Title: Protein content of wild-type mouse skeletal muscle on regular chow [1-239 of 717]

Skeletal muscle was taken from wild-type mice fed regular chow. They served as controls in a study of Tafazzin-deficient mice, which model the cardioskeletal myopathy of Barth syndrome, in which some animals received nicotinamide riboside, an NAD+ precursor, for 8 weeks.

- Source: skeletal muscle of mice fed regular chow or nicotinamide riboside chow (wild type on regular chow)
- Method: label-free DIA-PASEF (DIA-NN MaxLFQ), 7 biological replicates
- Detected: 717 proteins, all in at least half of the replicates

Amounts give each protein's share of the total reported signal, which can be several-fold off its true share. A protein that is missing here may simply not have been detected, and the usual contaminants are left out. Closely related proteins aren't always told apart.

1. Pvalb  89000 ppm
2. Myl11  70000 ppm
3. Tnnc2  62000 ppm
4. Myl1  62000 ppm
5. Casq1  55000 ppm
6. Tpm1  53000 ppm
7. Ckm  46000 ppm
8. Tnnt3  34000 ppm
9. Tnni2  27000 ppm
10. Acta1/Actc1/Actg2  24000 ppm
11. H2bc14/H2bc9/H2bc18/…  16000 ppm
12. Eno3  14000 ppm
13. Myoz1  13000 ppm
14. Dcn  11000 ppm
15. Pgam2  11000 ppm
16. Tpm2  10000 ppm
17. Ak1  10000 ppm
18. Alb  9300 ppm
19. H4c1  9200 ppm
20. Gapdh  8300 ppm
21. Sod1  8100 ppm
22. Mb  8000 ppm
23. Tpi1  7900 ppm
24. Calm1/Calm2/Calm3  7700 ppm
25. Rps27a/Ubb/Ubc/…  6000 ppm
26. Atp5f1b  5900 ppm
27. Hba  5000 ppm
28. Fabp3  4700 ppm
29. Atp5f1d  4700 ppm
30. Ca3  4400 ppm
31. Bin1  4300 ppm
32. Hbb-b1  4100 ppm
33. Glo1  4000 ppm
34. Dbi  3900 ppm
35. H3-5/H3c1/H3c2/…  3600 ppm
36. Tpm3  3600 ppm, seen in 6 of 7
37. Pdlim7  3500 ppm
38. Myl3  3100 ppm
39. Fkbp1a  2900 ppm
40. Mdh1  2800 ppm
41. H1-2/H1-4/H1-3  2800 ppm
42. Hbb-b2  2700 ppm
43. Myh4  2700 ppm
44. Myl2  2700 ppm
45. Ldb3  2700 ppm
46. Cox5a  2600 ppm
47. Pkm  2500 ppm
48. Gstm2  2500 ppm
49. Srl  2500 ppm
50. Aldoa  2400 ppm
51. Actn3  2400 ppm
52. Pebp1  2300 ppm
53. Cox4i1  2300 ppm
54. Rps19  2200 ppm
55. Pdlim5  2200 ppm
56. Serpina1c/Serpina1a  2100 ppm
57. Rtn4  2100 ppm
58. Serpina3k  2100 ppm
59. Ywhag  2100 ppm
60. Atp5pf  2100 ppm
61. Ldha  2000 ppm
62. Myl4  2000 ppm, seen in 5 of 7
63. Cox6b1  1900 ppm
64. Nme2  1900 ppm
65. Apobec2  1900 ppm
66. Fmod  1900 ppm
67. Actn2  1800 ppm, seen in 6 of 7
68. Hist2h2aa1/H2ac20  1700 ppm
69. Uqcrh  1600 ppm
70. Cycs  1600 ppm
71. Atp5pd  1600 ppm
72. Tnnc1  1600 ppm
73. Atp5mg  1500 ppm
74. Tnni3  1500 ppm
75. Atp5po  1500 ppm
76. Apoa1  1500 ppm
77. Vdac1  1500 ppm
78. Lum  1400 ppm
79. Hspe1  1400 ppm
80. Coq9  1400 ppm
81. Ywhae  1400 ppm
82. Cavin1  1400 ppm
83. Atp5f1a  1400 ppm
84. Mdh2  1400 ppm
85. Uqcrb  1400 ppm
86. Apoa4  1300 ppm
87. Uqcrfs1  1300 ppm
88. Anxa2  1300 ppm
89. Acyp2  1300 ppm
90. Pgm1  1300 ppm
91. Uqcrc2  1300 ppm
92. Mtco2  1200 ppm
93. Rpl7  1200 ppm
94. Etfb  1200 ppm
95. Fh  1200 ppm
96. Lgals1  1100 ppm
97. Myl6  1100 ppm
98. Rplp2  1100 ppm
99. Hspb1  1100 ppm
100. Ttr  1100 ppm
101. Actb/Actg1  1100 ppm, seen in 6 of 7
102. Prelp  1100 ppm
103. Myh6/Myh7  1100 ppm, seen in 5 of 7
104. Tf  1100 ppm
105. Cfl2  1000 ppm
106. Pgk1  1000 ppm
107. S100a6  1000 ppm
108. Atp5pb  980 ppm
109. Ube2l3  950 ppm
110. H1-5  940 ppm, seen in 6 of 7
111. Cacna2d1  930 ppm
112. Fabp4  920 ppm
113. Ckmt2  910 ppm
114. Gstm1  900 ppm
115. Prx  880 ppm
116. Ndufa8  850 ppm
117. Hspa8  840 ppm
118. Ndufa13  830 ppm
119. Ogn  830 ppm
120. Serpina1b  820 ppm
121. Hspb2  820 ppm
122. Cox6c  820 ppm
123. Ndufv2  800 ppm
124. Vdac2  790 ppm
125. Eif5a  780 ppm
126. Cuta  750 ppm
127. Ndufa4  750 ppm
128. Apoa2  750 ppm
129. Park7  740 ppm
130. Tubb4b  740 ppm, seen in 6 of 7
131. Rps13  730 ppm
132. Atp5me  720 ppm
133. Ppia  700 ppm
134. Capns1  700 ppm
135. Prdx3  700 ppm
136. Cs  680 ppm
137. Rps18  670 ppm
138. Gstp1/Gstp2  670 ppm
139. Cryab  660 ppm
140. Hspa5  640 ppm
141. Eci1  630 ppm, seen in 6 of 7
142. Idh3a  630 ppm
143. Tpt1  620 ppm
144. Ctsd  610 ppm
145. Anxa6  610 ppm
146. Tnni1  610 ppm, seen in 5 of 7
147. Atp5f1c  600 ppm
148. Cox5b  590 ppm
149. Gpd1  590 ppm
150. Ptms  580 ppm
151. Tmod4  580 ppm
152. Myh8  570 ppm
153. Eif1/Eif1b  560 ppm
154. Bsg  560 ppm
155. Ndufs6  560 ppm
156. Chchd3  560 ppm
157. Col6a3  560 ppm
158. Cav1  550 ppm
159. Kera  540 ppm
160. Eno2  540 ppm
161. Capza2  540 ppm
162. Ndufab1  530 ppm
163. Ighg1  530 ppm
164. Myoz3  530 ppm
165. Prdx1  530 ppm
166. Ube2k  510 ppm
167. Psap  510 ppm
168. Ndrg2  510 ppm
169. Txn  500 ppm
170. Ndufb10  490 ppm
171. Got2  490 ppm
172. Ndufb7  490 ppm
173. Ndufs4  480 ppm
174. Rpl31  480 ppm
175. Dag1  480 ppm
176. Hpx  480 ppm
177. Calr  480 ppm
178. Neb  480 ppm
179. Lmna  480 ppm
180. Cox7a1  470 ppm
181. Sh3bgr  460 ppm
182. Tagln  460 ppm
183. Casq2  450 ppm
184. Vim  450 ppm
185. Hnrnpa2b1  450 ppm
186. Gpi  450 ppm
187. Nid1  450 ppm
188. Dpt  450 ppm
189. Ppib  440 ppm
190. Ndufa6  440 ppm
191. Pygm  430 ppm
192. Hspd1  430 ppm
193. Ube2n  420 ppm
194. Eef1a1/Eef1a2  420 ppm
195. Tnnt1  420 ppm
196. Hint1  420 ppm
197. Aspn  410 ppm
198. Nsfl1c  400 ppm
199. Bgn  400 ppm
200. Grb2  400 ppm
201. Fkbp3  400 ppm
202. Pfdn1  390 ppm
203. Lrrc20  390 ppm
204. Des  390 ppm
205. Serpinc1  390 ppm
206. S100a10  380 ppm
207. Chchd10  380 ppm
208. Capg  380 ppm, seen in 4 of 7
209. Hspb7  370 ppm
210. Myl9/Myl12b  370 ppm
211. Ppp3r1  370 ppm
212. H1-0  360 ppm
213. Calu  360 ppm
214. Epdr1  360 ppm
215. Cavin2  360 ppm
216. Vdac3  360 ppm, seen in 6 of 7
217. Hspb6  350 ppm
218. Adss1  350 ppm
219. Dlst  350 ppm
220. Ces1b  350 ppm
221. Prdx5  350 ppm
222. Rps25  350 ppm
223. Cavin4  350 ppm
224. Fth1  340 ppm
225. Tsn  340 ppm, seen in 6 of 7
226. Tmpo  340 ppm
227. Eno1  340 ppm
228. Tmod1  340 ppm
229. Pdcd5  330 ppm
230. Apoc3  330 ppm
231. Nipsnap2  330 ppm
232. Prdx6  330 ppm
233. H2az1/H2az2  330 ppm
234. Prdx2  330 ppm
235. Banf1  330 ppm
236. Cltb  330 ppm, seen in 6 of 7
237. Ndufs3  330 ppm
238. Akr1b1  320 ppm
239. Gsn  320 ppm

The top of the list is dominated by fast-twitch fibre proteins: parvalbumin, fast troponins, myosin light chains and calsequestrin-1, with glycolytic enzymes such as beta-enolase and phosphoglycerate mutase 2. Haemoglobin and albumin come from retained blood.